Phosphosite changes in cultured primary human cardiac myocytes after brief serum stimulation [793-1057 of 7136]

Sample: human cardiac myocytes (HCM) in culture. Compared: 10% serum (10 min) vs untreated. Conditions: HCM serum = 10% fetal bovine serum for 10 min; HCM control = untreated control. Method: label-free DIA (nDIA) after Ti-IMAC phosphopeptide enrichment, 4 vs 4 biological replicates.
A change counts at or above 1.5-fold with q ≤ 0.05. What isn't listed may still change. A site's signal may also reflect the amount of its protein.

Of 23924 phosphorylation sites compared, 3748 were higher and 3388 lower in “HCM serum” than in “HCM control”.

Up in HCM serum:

| symbol | residue | accession | name | factor | same direction in |
| --- | --- | --- | --- | --- | --- |
| CBL | S791 | P22681 | E3 ubiquitin-protein ligase CBL | 20× | 4/4 |
| ZNF326 | S118 | Q5BKZ1 | DBIRD complex subunit ZNF326 | 20× | 4/4 |
| IRAK3 | Y105 | Q9Y616 | Interleukin-1 receptor-associated kinase 3 | 20× | 4/4 |
| EEIG1 | T191 | Q5T9C2 | Early estrogen-induced gene 1 protein | 20× | 4/4 |
| EHBP1 | S307 | Q8NDI1 | EH domain-binding protein 1 | 20× | 4/4 |
| OSBPL5 | S44 | Q9H0X9 | Oxysterol-binding protein-related protein 5 | 20× | 4/4 |
| SVIL | T545 | O95425 | Supervillin | 19× | 4/4 |
| SMARCC1 | T553 | Q92922 | SWI/SNF complex subunit SMARCC1 | 19× | 4/4 |
| RFTN1 | S238 | Q14699 | Raftlin | 19× | 4/4 |
| UTP25 | S10 | Q68CQ4 | U3 small nucleolar RNA-associated protein 25 homolog | 19× | 4/4 |
| SIPA1L3 | S1233 | O60292 | Signal-induced proliferation-associated 1-like protein 3 | 19× | 4/4 |
| SLC30A6 | S382 | Q6NXT4 | Zinc transporter 6 | 19× | 4/4 |
| ITPKB | S49 | P27987 | Inositol-trisphosphate 3-kinase B | 19× | 4/4 |
| MICALL2 | S726 | Q8IY33 | MICAL-like protein 2 | 19× | 4/4 |
| USP32 | S1350 | Q8NFA0 | Ubiquitin carboxyl-terminal hydrolase 32 | 19× | 4/4 |
| ZC3H11A | S290 | O75152 | Zinc finger CCCH domain-containing protein 11A | 19× | 4/4 |
| LBR | S156 | Q14739 | Delta(14)-sterol reductase LBR | 19× | 4/4 |
| PTPN13 | T1464 | Q12923 | Tyrosine-protein phosphatase non-receptor type 13 | 19× | 4/4 |
| RBM7 | S204 | Q9Y580 | RNA-binding protein 7 | 19× | 4/4 |
| RBMX | S141 | P38159 | RNA-binding motif protein, X chromosome | 19× | 4/4 |
| ZC3H11A | S759 | O75152 | Zinc finger CCCH domain-containing protein 11A | 19× | 4/4 |
| SGIP1 | S486 | Q9BQI5 | SH3-containing GRB2-like protein 3-interacting protein 1 | 19× | 4/4 |
| RASA4B | S760 | C9J798 | Ras GTPase-activating protein 4B | 18× | 4/4 |
| MARK3 | S391 | P27448 | MAP/microtubule affinity-regulating kinase 3 | 18× | 4/4 |
| FARP2 | S1033 | O94887 | FERM, ARHGEF and pleckstrin domain-containing protein 2 | 18× | 4/4 |
| MARK4 | S594 | Q96L34 | MAP/microtubule affinity-regulating kinase 4 | 18× | 4/4 |
| NR3C1 | S267 | P04150 | Glucocorticoid receptor | 18× | 4/4 |
| MEF2D | S121 | Q14814 | Myocyte-specific enhancer factor 2D | 18× | 4/4 |
| GAPDH | T154 | P04406 | Glyceraldehyde-3-phosphate dehydrogenase | 18× | 4/4 |
| PPP1R13L | S120 | Q8WUF5 | RelA-associated inhibitor | 18× | 4/4 |
| POP1 | T365 | Q99575 | Ribonucleases P/MRP protein subunit POP1 | 18× | 4/4 |
| PHLDB1 | S223 | Q86UU1 | Pleckstrin homology-like domain family B member 1 | 18× | 4/4 |
| CLASP2 | S1029 | O75122 | CLIP-associating protein 2 | 18× | 4/4 |
| CIC | S1855 | Q96RK0 | Protein capicua homolog | 18× | 4/4 |
| CEP250 | S2424 | Q9BV73 | Centrosome-associated protein CEP250 | 18× | 4/4 |
| NAV1 | S1000 | Q8NEY1 | Neuron navigator 1 | 18× | 4/4 |
| NAB1 | S395 | Q13506 | NGFI-A-binding protein 1 | 18× | 4/4 |
| R3HDM1 | S282 | Q15032 | R3H domain-containing protein 1 | 18× | 4/4 |
| EIF4ENIF1 | S374 | Q9NRA8 | Eukaryotic translation initiation factor 4E transporter | 18× | 4/4 |
| AKAP1 | S108 | Q92667 | A-kinase anchor protein 1, mitochondrial | 18× | 4/4 |
| NT5C2 | S511 | P49902 | Cytosolic purine 5'-nucleotidase | 18× | 4/4 |
| CENPT | S160 | Q96BT3 | Centromere protein T | 18× | 4/4 |
| PDLIM5 | T417 | Q96HC4 | PDZ and LIM domain protein 5 | 18× | 4/4 |
| KANK2 | S568 | Q63ZY3 | KN motif and ankyrin repeat domain-containing protein 2 | 17× | 4/4 |
| SNRK | S390 | Q9NRH2 | SNF-related serine/threonine-protein kinase | 17× | 4/4 |
| NUP214 | S631 | P35658 | Nuclear pore complex protein Nup214 | 17× | 4/4 |
| TCOF1 | S160 | Q13428 | Treacle protein | 17× | 4/4 |
| RPS6KA4 | S343 | O75676 | Ribosomal protein S6 kinase alpha-4 | 17× | 4/4 |
| KIF15 | T1144 | Q9NS87 | Kinesin-like protein KIF15 | 17× | 4/4 |
| SYNE1 | S8250 | Q8NF91 | Nesprin-1 | 17× | 4/4 |
| QKI | T243 | Q96PU8 | KH domain-containing RNA-binding protein QKI | 17× | 4/4 |
| ANK3 | S2143 | Q12955 | Ankyrin-3 | 17× | 4/4 |
| DUS3L | T240 | Q96G46 | tRNA-dihydrouridine(47) synthase [NAD(P)(+)]-like | 17× | 4/4 |
| MAP3K3 | T317 | Q99759 | Mitogen-activated protein kinase kinase kinase 3 | 17× | 4/4 |
| ZNF800 | S317 | Q2TB10 | Zinc finger protein 800 | 17× | 4/4 |
| ABLIM3 | Y538 | O94929 | Actin-binding LIM protein 3 | 17× | 4/4 |
| TBC1D16 | S103 | Q8TBP0 | TBC1 domain family member 16 | 17× | 4/4 |
| NCOA7 | S173 | Q8NI08 | Nuclear receptor coactivator 7 | 17× | 4/4 |
| MIDEAS | S520 | Q6PJG2 | Mitotic deacetylase-associated SANT domain protein | 17× | 4/4 |
| KIF1B | S649 | O60333 | Kinesin-like protein KIF1B | 17× | 4/4 |
| ACIN1 | S987 | Q9UKV3 | Apoptotic chromatin condensation inducer in the nucleus | 17× | 4/4 |
| CUX1 | S1215 | P39880 | Homeobox protein cut-like 1 | 17× | 4/4 |
| GIT1 | S361 | Q9Y2X7 | ARF GTPase-activating protein GIT1 | 17× | 4/4 |
| SNUPN | S329 | O95149 | Snurportin-1 | 17× | 4/4 |
| MAP1A | T1789 | P78559 | Microtubule-associated protein 1A | 17× | 4/4 |
| VPS13B | S3052 | Q7Z7G8 | Intermembrane lipid transfer protein VPS13B | 17× | 4/4 |
| JUN | S37 | P05412 | Transcription factor Jun | 17× | 4/4 |
| BBX | T578 | Q8WY36 | HMG box transcription factor BBX | 17× | 4/4 |
| SPAG9 | T292 | O60271 | C-Jun-amino-terminal kinase-interacting protein 4 | 17× | 4/4 |
| MVP | T608 | Q14764 | Major vault protein | 17× | 4/4 |
| ABL2 | S866 | P42684 | Tyrosine-protein kinase ABL2 | 16× | 4/4 |
| REEP3 | S185 | Q6NUK4 | Receptor expression-enhancing protein 3 | 16× | 4/4 |
| AHCTF1 | S2063 | Q8WYP5 | Protein ELYS | 16× | 4/4 |
| DMD | S3552 | P11532 | Dystrophin | 16× | 4/4 |
| KTN1 | S1180 | Q86UP2 | Kinectin | 16× | 4/4 |
| FBXO38 | S876 | Q6PIJ6 | F-box only protein 38 | 16× | 4/4 |
| AKT1 | S473 | P31749 | RAC-alpha serine/threonine-protein kinase | 16× | 4/4 |
| SYNPO2 | T904 | Q9UMS6 | Synaptopodin-2 | 16× | 4/4 |
| NSD3 | S478 | Q9BZ95 | Histone-lysine N-methyltransferase NSD3 | 16× | 4/4 |
| PTK2 | S702 | Q05397 | Focal adhesion kinase 1 | 16× | 4/4 |
| TBC1D16 | S118 | Q8TBP0 | TBC1 domain family member 16 | 16× | 4/4 |
| ANKS1A | S663 | Q92625 | Ankyrin repeat and SAM domain-containing protein 1A | 16× | 4/4 |
| RBM5 | S685 | P52756 | RNA-binding protein 5 | 16× | 4/4 |
| PKP4 | S510 | Q99569 | Plakophilin-4 | 16× | 4/4 |
| TAF8 | T130 | Q7Z7C8 | Transcription initiation factor TFIID subunit 8 | 16× | 4/4 |
| ZW10 | Y716 | O43264 | Centromere/kinetochore protein zw10 homolog | 16× | 4/4 |
| CARF | S140 | Q8N187 | Calcium-responsive transcription factor | 16× | 4/4 |
| HIVEP2 | Y519 | P31629 | Transcription factor HIVEP2 | 16× | 4/4 |
| SEPTIN7 | S14 | Q16181 | Septin-7 | 16× | 4/4 |
| SIPA1L3 | S97 | O60292 | Signal-induced proliferation-associated 1-like protein 3 | 15× | 4/4 |
| NAV3 | S542 | Q8IVL0 | Neuron navigator 3 | 15× | 4/4 |
| KANK2 | T362 | Q63ZY3 | KN motif and ankyrin repeat domain-containing protein 2 | 15× | 4/4 |
| GPATCH8 | T293 | Q9UKJ3 | G patch domain-containing protein 8 | 15× | 4/4 |
| NSD2 | S407 | O96028 | Histone-lysine N-methyltransferase NSD2 | 15× | 4/4 |
| TMEM214 | T50 | Q6NUQ4 | Transmembrane protein 214 | 15× | 4/4 |
| MYO9A | S1240 | B2RTY4 | Unconventional myosin-IXa | 15× | 4/4 |
| PLPP3 | S285 | O14495 | Phospholipid phosphatase 3 | 15× | 4/4 |
| RAB3GAP1 | S664 | Q15042 | Rab3 GTPase-activating protein catalytic subunit | 15× | 4/4 |
| KIAA1217 | S1085 | Q5T5P2 | Sickle tail protein homolog | 15× | 4/4 |
| ANKIB1 | T307 | Q9P2G1 | Ankyrin repeat and IBR domain-containing protein 1 | 15× | 4/4 |
| BASP1 | S142 | P80723 | Brain acid soluble protein 1 | 15× | 4/4 |
| ZC3H14 | S343 | Q6PJT7 | Zinc finger CCCH domain-containing protein 14 | 15× | 4/4 |
| ERRFI1 | S461 | Q9UJM3 | ERBB receptor feedback inhibitor 1 | 15× | 4/4 |
| TAB2 | S350 | Q9NYJ8 | TGF-beta-activated kinase 1 and MAP3K7-binding protein 2 | 15× | 4/4 |
| LSM14B | S106 | Q9BX40 | Protein LSM14 homolog B | 15× | 4/4 |
| LRSAM1 | S290 | Q6UWE0 | E3 ubiquitin-protein ligase LRSAM1 | 15× | 4/4 |
| ERBB2 | S998 | P04626 | Receptor tyrosine-protein kinase erbB-2 | 15× | 4/4 |
| PLCL2 | T121 | Q9UPR0 | Inactive phospholipase C-like protein 2 | 15× | 4/4 |
| COIL | Y488 | P38432 | Coilin | 15× | 4/4 |
| HSPB1 | S65 | P04792 | Heat shock protein beta-1 | 15× | 4/4 |
| EPS15L1 | S241 | Q9UBC2 | Epidermal growth factor receptor substrate 15-like 1 | 15× | 4/4 |
| SLCO1B7 | S4 | G3V0H7 | Putative solute carrier organic anion transporter family member 1B7 | 15× | 4/4 |
| DNAJB2 | S134 | P25686 | DnaJ homolog subfamily B member 2 | 15× | 4/4 |
| CEBPZ | T951 | Q03701 | CCAAT/enhancer-binding protein zeta | 15× | 4/4 |
| AGFG1 | S362 | P52594 | Arf-GAP domain and FG repeat-containing protein 1 | 15× | 4/4 |
| POLI | T499 | Q9UNA4 | DNA polymerase iota | 15× | 4/4 |
| MPDZ | S1105 | O75970 | Multiple PDZ domain protein | 15× | 4/4 |
| ARHGEF18 | T1345 | Q6ZSZ5 | Rho guanine nucleotide exchange factor 18 | 15× | 4/4 |
| DIAPH1 | S1254 | O60610 | Protein diaphanous homolog 1 | 15× | 4/4 |
| RAI1 | S1064 | Q7Z5J4 | Retinoic acid-induced protein 1 | 15× | 4/4 |
| PPFIA2 | S687 | O75334 | Liprin-alpha-2 | 14× | 4/4 |
| SP1 | S56 | P08047 | Transcription factor Sp1 | 14× | 4/4 |
| SH3KBP1 | S493 | Q96B97 | SH3 domain-containing kinase-binding protein 1 | 14× | 4/4 |
| CTDSPL2 | S9 | Q05D32 | CTD small phosphatase-like protein 2 | 14× | 4/4 |
| MAP2K1 | T7 | Q02750 | Dual specificity mitogen-activated protein kinase kinase 1 | 14× | 4/4 |
| DMXL1 | T1375 | Q9Y485 | DmX-like protein 1 | 14× | 4/4 |
| SALL1 | S583 | Q9NSC2 | Sal-like protein 1 | 14× | 4/4 |
| TPD52L2 | S195 | O43399 | Tumor protein D54 | 14× | 4/4 |
| PHKA2 | S735 | P46019 | Phosphorylase b kinase regulatory subunit alpha, liver isoform | 14× | 4/4 |
| RPS20 | T76 | P60866 | Small ribosomal subunit protein uS10 | 14× | 4/4 |
| MAP1A | S2135 | P78559 | Microtubule-associated protein 1A | 14× | 4/4 |
| SNX33 | S146 | Q8WV41 | Sorting nexin-33 | 14× | 4/4 |
| HDAC7 | T52 | Q8WUI4 | Histone deacetylase 7 | 14× | 4/4 |

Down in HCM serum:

| gene | residue | protein id | protein | factor | same direction in |
| --- | --- | --- | --- | --- | --- |
| CKAP5 | S1469 | Q14008 | Cytoskeleton-associated protein 5 | 19× | 4/4 |
| ITPRID2 | S353 | P28290 | Protein ITPRID2 | 19× | 4/4 |
| DLC1 | S415 | Q96QB1 | Rho GTPase-activating protein 7 | 19× | 4/4 |
| PPIL1 | S149 | Q9Y3C6 | Peptidyl-prolyl cis-trans isomerase-like 1 | 19× | 4/4 |
| TAF9 | T161 | Q16594 | Transcription initiation factor TFIID subunit 9 | 19× | 4/4 |
| SALL1 | S269 | Q9NSC2 | Sal-like protein 1 | 19× | 4/4 |
| ZMYND8 | S514 | Q9ULU4 | MYND-type zinc finger-containing chromatin reader ZMYND8 | 19× | 4/4 |
| RASAL2 | T941 | Q9UJF2 | Ras GTPase-activating protein nGAP | 19× | 4/4 |
| ZNF668 | S10 | Q96K58 | Zinc finger protein 668 | 19× | 4/4 |
| ADGRA2 | S1221 | Q96PE1 | Adhesion G protein-coupled receptor A2 | 19× | 4/4 |
| DMXL2 | S326 | Q8TDJ6 | DmX-like protein 2 | 19× | 4/4 |
| GLIS3 | S532 | Q8NEA6 | Zinc finger protein GLIS3 | 19× | 4/4 |
| REPS1 | T544 | Q96D71 | RalBP1-associated Eps domain-containing protein 1 | 19× | 4/4 |
| SOS1 | S1265 | Q07889 | Son of sevenless homolog 1 | 18× | 4/4 |
| BAZ2A | S1184 | Q9UIF9 | Bromodomain adjacent to zinc finger domain protein 2A | 18× | 4/4 |
| AGPS | S80 | O00116 | Alkyldihydroxyacetonephosphate synthase, peroxisomal | 18× | 4/4 |
| KLF16 | S238 | Q9BXK1 | Krueppel-like factor 16 | 18× | 4/4 |
| UNC13B | S367 | O14795 | Protein unc-13 homolog B | 18× | 4/4 |
| EIF4ENIF1 | T769 | Q9NRA8 | Eukaryotic translation initiation factor 4E transporter | 18× | 4/4 |
| PTPN12 | S636 | Q05209 | Tyrosine-protein phosphatase non-receptor type 12 | 18× | 4/4 |
| SP4 | S594 | Q02446 | Transcription factor Sp4 | 18× | 4/4 |
| USP31 | S1060 | Q70CQ4 | Ubiquitin carboxyl-terminal hydrolase 31 | 18× | 4/4 |
| TSC22D2 | S205 | O75157 | TSC22 domain family protein 2 | 18× | 4/4 |
| RELA | S316 | Q04206 | Transcription factor p65 | 18× | 4/4 |
| RASAL2 | S758 | Q9UJF2 | Ras GTPase-activating protein nGAP | 18× | 4/4 |
| IRAG1 | S218 | Q9Y6F6 | Inositol 1,4,5-triphosphate receptor associated 1 | 18× | 4/4 |
| GPHN | T286 | Q9NQX3 | Gephyrin | 18× | 4/4 |
| CAMK4 | T200 | Q16566 | Calcium/calmodulin-dependent protein kinase type IV | 18× | 4/4 |
| EMD | Y59 | P50402 | Emerin | 18× | 4/4 |
| TBC1D1 | S209 | Q86TI0 | TBC1 domain family member 1 | 18× | 4/4 |
| ZBTB21 | T431 | Q9ULJ3 | Zinc finger and BTB domain-containing protein 21 | 18× | 4/4 |
| OSTM1 | S333 | Q86WC4 | Osteopetrosis-associated transmembrane protein 1 | 18× | 4/4 |
| INCENP | T292 | Q9NQS7 | Inner centromere protein | 17× | 4/4 |
| RASAL2 | S739 | Q9UJF2 | Ras GTPase-activating protein nGAP | 17× | 4/4 |
| CAMSAP2 | T426 | Q08AD1 | Calmodulin-regulated spectrin-associated protein 2 | 17× | 4/4 |
| NDRG1 | T340 | Q92597 | Protein NDRG1 | 17× | 4/4 |
| TNKS1BP1 | S1248 | Q9C0C2 | 182 kDa tankyrase-1-binding protein | 17× | 4/4 |
| NACA | S1623 | E9PAV3 | Nascent polypeptide-associated complex subunit alpha, muscle-specific form | 17× | 4/4 |
| CTNND1 | T897 | O60716 | Catenin delta-1 | 17× | 4/4 |
| MED1 | S953 | Q15648 | Mediator of RNA polymerase II transcription subunit 1 | 17× | 4/4 |
| CLIP1 | T287 | P30622 | CAP-Gly domain-containing linker protein 1 | 17× | 4/4 |
| PLEKHH3 | S593 | Q7Z736 | Pleckstrin homology domain-containing family H member 3 | 17× | 4/4 |
| SF3B1 | T358 | O75533 | Splicing factor 3B subunit 1 | 17× | 4/4 |
| MIER1 | S488 | Q8N108 | Mesoderm induction early response protein 1 | 17× | 4/4 |
| RECK | S620 | O95980 | Reversion-inducing cysteine-rich protein with Kazal motifs | 17× | 4/4 |
| DNAJC14 | T24 | Q6Y2X3 | DnaJ homolog subfamily C member 14 | 17× | 4/4 |
| TOGARAM1 | S1090 | Q9Y4F4 | TOG array regulator of axonemal microtubules protein 1 | 17× | 4/4 |
| HIVEP1 | S1158 | P15822 | Zinc finger protein 40 | 17× | 4/4 |
| NCKAP5L | S571 | Q9HCH0 | Nck-associated protein 5-like | 17× | 4/4 |
| WTIP | S171 | A6NIX2 | Wilms tumor protein 1-interacting protein | 17× | 4/4 |
| ARFGEF2 | S214 | Q9Y6D5 | Brefeldin A-inhibited guanine nucleotide-exchange protein 2 | 16× | 4/4 |
| AFDN | S1512 | P55196 | Afadin | 16× | 4/4 |
| FAM8A1 | S227 | Q9UBU6 | Protein FAM8A1 | 16× | 4/4 |
| DDX59 | S76 | Q5T1V6 | Probable ATP-dependent RNA helicase DDX59 | 16× | 4/4 |
| CTNND1 | T310 | O60716 | Catenin delta-1 | 16× | 4/4 |
| AKAP1 | S105 | Q92667 | A-kinase anchor protein 1, mitochondrial | 16× | 4/4 |
| PPRC1 | S828 | Q5VV67 | Peroxisome proliferator-activated receptor gamma coactivator-related protein 1 | 16× | 4/4 |
| MARF1 | S760 | Q9Y4F3 | Meiosis regulator and mRNA stability factor 1 | 16× | 4/4 |
| FAM135A | S707 | Q9P2D6 | Protein FAM135A | 16× | 4/4 |
| RPS6KA1 | S363 | Q15418 | Ribosomal protein S6 kinase alpha-1 | 16× | 4/4 |
| ZNF358 | S146 | Q9NW07 | Zinc finger protein 358 | 16× | 4/4 |
| PSD3 | T149 | Q9NYI0 | PH and SEC7 domain-containing protein 3 | 15× | 4/4 |
| SOS1 | S1332 | Q07889 | Son of sevenless homolog 1 | 15× | 4/4 |
| REV1 | S1108 | Q9UBZ9 | DNA repair protein REV1 | 15× | 4/4 |
| RICTOR | S1313 | Q6R327 | Rapamycin-insensitive companion of mTOR | 15× | 4/4 |
| ZNF827 | T506 | Q17R98 | Zinc finger protein 827 | 15× | 4/4 |
| MFHAS1 | S1038 | Q9Y4C4 | Malignant fibrous histiocytoma-amplified sequence 1 | 15× | 4/4 |
| DOT1L | S1153 | Q8TEK3 | Histone-lysine N-methyltransferase, H3 lysine-79 specific | 15× | 4/4 |
| ARHGEF18 | S338 | Q6ZSZ5 | Rho guanine nucleotide exchange factor 18 | 15× | 4/4 |
| PRRC2B | S914 | Q5JSZ5 | Protein PRRC2B | 15× | 4/4 |
| REPS1 | S540 | Q96D71 | RalBP1-associated Eps domain-containing protein 1 | 15× | 4/4 |
| BCAR3 | S317 | O75815 | Breast cancer anti-estrogen resistance protein 3 | 15× | 4/4 |
| SETD2 | S1084 | Q9BYW2 | Histone-lysine N-methyltransferase SETD2 | 15× | 4/4 |
| INTU | S674 | Q9ULD6 | Protein inturned | 15× | 4/4 |
| HDLBP | S363 | Q00341 | Vigilin | 15× | 4/4 |
| DEPTOR | S280 | Q8TB45 | DEP domain-containing mTOR-interacting protein | 15× | 4/4 |
| SLC30A1 | T449 | Q9Y6M5 | Proton-coupled zinc antiporter SLC30A1 | 15× | 4/4 |
| PLEKHA5 | S568 | Q9HAU0 | Pleckstrin homology domain-containing family A member 5 | 15× | 4/4 |
| MNAT1 | S279 | P51948 | CDK-activating kinase assembly factor MAT1 | 15× | 4/4 |
| SLAIN2 | S456 | Q9P270 | SLAIN motif-containing protein 2 | 15× | 4/4 |
| PLEKHA4 | S26 | Q9H4M7 | Pleckstrin homology domain-containing family A member 4 | 15× | 4/4 |
| KLHL17 | S19 | Q6TDP4 | Kelch-like protein 17 | 15× | 4/4 |
| MKI67 | T1801 | P46013 | Proliferation marker protein Ki-67 | 15× | 4/4 |
| RPL24 | T52 | P83731 | Large ribosomal subunit protein eL24 | 15× | 4/4 |
| PRKD1 | S235 | Q15139 | Serine/threonine-protein kinase D1 | 15× | 4/4 |
| PRC1 | S513 | O43663 | Protein regulator of cytokinesis 1 | 14× | 4/4 |
| ANAPC2 | S218 | Q9UJX6 | Anaphase-promoting complex subunit 2 | 14× | 4/4 |
| SKIL | S514 | P12757 | Ski-like protein | 14× | 4/4 |
| ZCCHC8 | T59 | Q6NZY4 | Zinc finger CCHC domain-containing protein 8 | 14× | 4/4 |
| MAPKAP1 | S185 | Q9BPZ7 | Target of rapamycin complex 2 subunit MAPKAP1 | 14× | 4/4 |
| GYS1 | S645 | P13807 | Glycogen [starch] synthase, muscle | 14× | 4/4 |
| CIT | S1343 | O14578 | Citron Rho-interacting kinase | 14× | 4/4 |
| CLMP | S314 | Q9H6B4 | CXADR-like membrane protein | 14× | 4/4 |
| MEAK7 | S425 | Q6P9B6 | MTOR-associated protein MEAK7 | 14× | 4/4 |
| PPRC1 | T844 | Q5VV67 | Peroxisome proliferator-activated receptor gamma coactivator-related protein 1 | 14× | 4/4 |
| SLC14A1 | T6 | Q13336 | Urea transporter 1 | 14× | 4/4 |
| TEX2 | S593 | Q8IWB9 | Testis-expressed protein 2 | 14× | 4/4 |
| SASH1 | S119 | O94885 | SAM and SH3 domain-containing protein 1 | 14× | 4/4 |
| CCAR2 | S626 | Q8N163 | Cell cycle and apoptosis regulator protein 2 | 14× | 4/4 |
| PIK3R4 | S894 | Q99570 | Phosphoinositide 3-kinase regulatory subunit 4 | 14× | 4/4 |
| ZNF516 | S926 | Q92618 | Zinc finger protein 516 | 14× | 4/4 |
| FOXO3B | S128 | A0A2Z4LIS9 | Forkhead box protein O3B | 14× | 4/4 |
| MEF2A | S98 | Q02078 | Myocyte-specific enhancer factor 2A | 14× | 4/4 |
| CREB3L2 | S249 | Q70SY1 | Cyclic AMP-responsive element-binding protein 3-like protein 2 | 14× | 4/4 |
| MAST2 | S1254 | Q6P0Q8 | Microtubule-associated serine/threonine-protein kinase 2 | 14× | 4/4 |
| HIC1 | S237 | Q14526 | Hypermethylated in cancer 1 protein | 14× | 4/4 |
| TRIOBP | S1228 | Q9H2D6 | TRIO and F-actin-binding protein | 14× | 4/4 |
| NOTCH2 | T1830 | Q04721 | Neurogenic locus notch homolog protein 2 | 14× | 4/4 |
| SPICE1 | S477 | Q8N0Z3 | Spindle and centriole-associated protein 1 | 14× | 4/4 |
| SYMPK | S501 | Q92797 | Symplekin | 14× | 4/4 |
| NEK1 | S857 | Q96PY6 | Serine/threonine-protein kinase Nek1 | 14× | 4/4 |
| AKAP6 | S1335 | Q13023 | A-kinase anchor protein 6 | 14× | 4/4 |
| DOCK6 | S2036 | Q96HP0 | Dedicator of cytokinesis protein 6 | 14× | 4/4 |
| PLEKHG3 | S1037 | A1L390 | Pleckstrin homology domain-containing family G member 3 | 14× | 4/4 |
| MAP1A | S526 | P78559 | Microtubule-associated protein 1A | 13× | 4/4 |
| PGRMC1 | S54 | O00264 | Membrane-associated progesterone receptor component 1 | 13× | 4/4 |
| SYNJ2 | S1191 | O15056 | Synaptojanin-2 | 13× | 4/4 |
| ZNF316 | S112 | A6NFI3 | Zinc finger protein 316 | 13× | 4/4 |
| SEMA4B | S818 | Q9NPR2 | Semaphorin-4B | 13× | 4/4 |
| RBM45 | S464 | Q8IUH3 | RNA-binding protein 45 | 13× | 4/4 |
| CEP55 | S436 | Q53EZ4 | Centrosomal protein of 55 kDa | 13× | 4/4 |
| RASD1 | S210 | Q9Y272 | Dexamethasone-induced Ras-related protein 1 | 13× | 4/4 |
| MECOM | S550 | Q03112 | Histone-lysine N-methyltransferase MECOM | 13× | 4/4 |
| DZIP3 | S1107 | Q86Y13 | E3 ubiquitin-protein ligase DZIP3 | 13× | 4/4 |
| LAMTOR5 | S26 | O43504 | Ragulator complex protein LAMTOR5 | 13× | 4/4 |
| ADD3 | T653 | Q9UEY8 | Gamma-adducin | 13× | 4/4 |
| FAM114A2 | S209 | Q9NRY5 | Protein FAM114A2 | 13× | 4/4 |
| PIP5K1C | S476 | O60331 | Phosphatidylinositol 4-phosphate 5-kinase type-1 gamma | 13× | 4/4 |
| EPB41L1 | S639 | Q9H4G0 | Band 4.1-like protein 1 | 13× | 4/4 |
| HSPA4L | S384 | O95757 | Heat shock 70 kDa protein 4L | 13× | 4/4 |
| RAF1 | S244 | P04049 | RAF proto-oncogene serine/threonine-protein kinase | 13× | 4/4 |
| MAP2 | T1616 | P11137 | Microtubule-associated protein 2 | 13× | 4/4 |